## Proteins co-immunoprecipitating with V5-tagged ETV1 in mouse embryonic fibroblasts

Mouse embryonic fibroblasts were transduced to express the ETS-family transcription factor ETV1 carrying a V5 epitope tag. ETV1 was pulled down with an anti-V5 antibody. For comparison, the same pull-down was run with an excess of free V5 peptide, which competes the tagged bait off the antibody, so proteins that depend on the bait can be told apart from those that stick to beads or antibody. In the wider study, ETV1 is proposed as a transcription factor whose activity responds to mitochondrial membrane potential in IL-4-activated macrophages.

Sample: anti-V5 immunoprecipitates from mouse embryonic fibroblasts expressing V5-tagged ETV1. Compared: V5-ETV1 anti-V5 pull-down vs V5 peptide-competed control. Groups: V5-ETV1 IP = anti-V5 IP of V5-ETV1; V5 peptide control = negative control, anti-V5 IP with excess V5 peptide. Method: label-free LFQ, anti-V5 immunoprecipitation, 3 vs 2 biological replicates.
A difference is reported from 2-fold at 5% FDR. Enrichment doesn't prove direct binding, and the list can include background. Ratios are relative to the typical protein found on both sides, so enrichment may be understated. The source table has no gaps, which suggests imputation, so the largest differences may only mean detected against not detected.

Of 762 proteins tested, 36 were enriched.

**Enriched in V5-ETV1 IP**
Gene name,Fold
Etv1/Etv5,970×
Cop1,120×
Ssbp1,39×
Blm,30×
Tnip1/Angptl3,19×
Fscn1,17×
Rmi1,15×
Ablim3/Ablim2,12×
Rpa1,11×
Rpa3,9.4×
Arhgap42,8.7×
Rpa2,7.9×
Lamtor3,7.4×
Dennd2b,5.8×
2900026A02Rik,5.3×
Cald1,5×
Rras2,4.6×
Psmc5,4.3×
Cav1/Cav3,4.2×
Cask,4.2×
Bst2,4×
Gap43/Nrgn,4×
Mylk,3.3×
Crybg3,3.2×
Actc1/Acta1,3.1×
Basp1,3.1×
Tpm4,3.1×
Luzp1,3×
Palm/Pakap,2.7×
Myh10/Znf318/Znf365/…,2.6×
Ablim1,2.5×
Gnai2/Gnai1/Gnao1/…,2.4×
Tpm3,2.4×
Cd44,2.3×
Gnai3,2.2×
Capn6,2.1×

Besides ETV1 itself, the E3 ubiquitin ligase COP1, which is known to target ETV proteins for degradation, is among the most enriched partners. Replication protein A (all three subunits) appears together with the BLM helicase and RMI1, components of a DNA repair and replication assembly. The bait was overexpressed in fibroblasts rather than macrophages, and the cytoskeletal and membrane proteins further down (caldesmon, tropomyosin, caveolin-1) may reflect weaker or less specific binding. The replicates are repeat pull-downs from a single transduced fibroblast line, not independent animals.